== NOP58 – Nucleolar protein 58, Saccharomyces cerevisiae ==

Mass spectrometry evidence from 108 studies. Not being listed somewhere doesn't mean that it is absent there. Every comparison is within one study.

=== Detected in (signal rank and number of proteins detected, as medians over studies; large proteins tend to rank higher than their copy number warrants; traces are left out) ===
  cultured cells — rank 310 of 2900 (89 studies, middle half 250 to 440)
  meiotic cells — rank 420 of 2600 (1 study)
  colonies — rank 560 of 2500 (1 study)

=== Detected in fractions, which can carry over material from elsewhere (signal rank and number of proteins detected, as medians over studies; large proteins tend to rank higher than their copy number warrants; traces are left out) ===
  cultured cells, pellet fraction (high molecular weight complexes) — rank 3 of 830 (1 study)
  cultured cells, chromatin — rank 16 of 4300 (2 studies, 14 to 17)
  cultured cells, nucleus — rank 80 of 3400 (2 studies, 68 to 93)
  cultured cells, 12,000 g pellet — rank 120 of 3600 (1 study)
  cultured cells, 24,000 g pellet — rank 120 of 3400 (1 study)
  cultured cells, insoluble fraction — rank 130 of 3000 (2 studies, 120 to 140)
  cultured cells, 78,000 g pellet — rank 130 of 2800 (1 study)
  cultured cells, ER membranes, Rtn1 immunoisolation — rank 100 of 1600 (1 study)
  cultured cells, 6,000 g pellet — rank 160 of 4000 (1 study)
  cultured cells, crude membranes — rank 180 of 3500 (1 study)
  cultured cells, 1,000 g pellet — rank 210 of 3900 (1 study)
  cultured cells, ribosomes — rank 160 of 1900 (1 study)
  cultured cells, size-exclusion fraction 5 (high molecular weight) — rank 100 of 610 (1 study)
  cultured cells, mitochondria — rank 260 of 3500 (2 studies, 37 to 470)
  cultured cells, size-exclusion fraction 6 (high molecular weight) — rank 110 of 580 (1 study)
  cultured cells, 3,000 g pellet — rank 300 of 3900 (1 study)
  cultured cells, carbonate-washed membranes — rank 320 of 2900 (1 study)
  cultured cells, soluble fraction — rank 310 of 2700 (3 studies, 180 to 480)
  cultured cells, cytosol — rank 340 of 2600 (1 study)
  cultured cells, ER membranes, Elo3 immunoisolation — rank 330 of 2100 (1 study)
  cultured cells, vacuoles — rank 370 of 1600 (4 studies, 280 to 480)
  cultured cells, vacuolar membrane — rank 650 of 2600 (1 study)

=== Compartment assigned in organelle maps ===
  nucleus — yeast cells

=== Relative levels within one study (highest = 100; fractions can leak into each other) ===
  fractions of cultured cells: ER membranes, Rtn1 immunoisolation 100, crude membranes 29, carbonate-washed membranes 22, whole 18
  fractions of cultured cells: 24,000 g pellet 100, 78,000 g pellet 90, 12,000 g pellet 81, 6,000 g pellet 59, down to cytosol 21

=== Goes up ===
  Saccharomyces cerevisiae bioethanol strain Ethanol Red grown in anaerobic glucose-limited chemostats | 12 °C vs 30 °C | 2.4× (n=3)
  Saccharomyces cerevisiae cells | 2 h recovery vs YPE growth, wild type | 1.9× (n=3)

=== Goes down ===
  wild-type Saccharomyces cerevisiae cells grown in SCD medium | tunicamycin (4 h) vs untreated | 1.6× (n=4)
  chromatin fraction of alpha-factor G1-arrested Saccharomyces cerevisiae cells | Zeocin vs untreated, in wild-type cells | 2.3× (n=3)
  Saccharomyces cerevisiae cells | 37 °C for 60 min vs 25 °C, Hsf1-depleted Msn2/4-deleted cells | 1.9× (n=3)
  Saccharomyces cerevisiae cells | Hsf1 depletion with Msn2/Msn4 deletion vs wild type, at 37 °C for 60 min | 1.6× (n=3)
  Saccharomyces cerevisiae anchor-away strain cells | 42 °C for 30 min vs 25 °C, Hsf1-depleted Msn2/4-deleted cells | 1.5× (n=3)
  clarified lysate of Saccharomyces cerevisiae BY4742 cells from log-phase culture | desiccated and rehydrated soluble fraction vs total lysate | 3.2× (n=3)
  whole-cell homogenate of Saccharomyces cerevisiae (strain SSY122) cells grown in SCD medium | 2 ug/ml tunicamycin (3 h) vs untreated | 1.6× (n=3)

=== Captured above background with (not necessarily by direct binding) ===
  anti-GFP pull-downs from rapamycin-treated Saccharomyces cerevisiae cells | eGFP-Atg8 pull-down (wild-type Ede1) vs untagged control | 2.1× (n=4)
  anti-GFP pull-downs from rapamycin-treated Saccharomyces cerevisiae cells | eGFP-Atg8 pull-down (Ede1 AIM mutant) vs untagged control | 2.2× (n=4)
  TAP-tag purifications from Saccharomyces cerevisiae cells vs total protein extract of Saccharomyces cerevisiae cells | Dhh1-TAP pull-down vs total extract | 22× (n=3)
  FTP affinity purifications from Saccharomyces cerevisiae cells | wild-type uS5-FTP pull-down vs FTP alone | quantified only in uS5 wild type (n=4)
  Saccharomyces cerevisiae eIF2A-TAP strain with catalytic-dead Xrn1 (D206A), grown in YPGlu medium | eIF2A-TAP pull-down vs total lysate input | 2.2× (n=6)
  Xrn1-TAP affinity purifications from Saccharomyces cerevisiae (BY4741 background) vs total cell extracts of Saccharomyces cerevisiae Xrn1-TAP strain (BY4741 background) | Xrn1-TAP eluate vs total cell extract, post-diauxic shift | 3.9× (n=3)

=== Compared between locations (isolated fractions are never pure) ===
  high-speed sedimentation fractions of cross-linked lysate of Saccharomyces cerevisiae cells expressing Myc-tagged Tpk3 | pellet vs supernatant fraction, unstressed | 51× higher (n=3)

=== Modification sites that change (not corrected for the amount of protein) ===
  S27 phosphorylation (Q12499): Saccharomyces cerevisiae cells grown in synthetic dextrose complete medium | rapamycin for 1 h vs untreated, in npr1 deletion cells | 1.7× lower (n=3)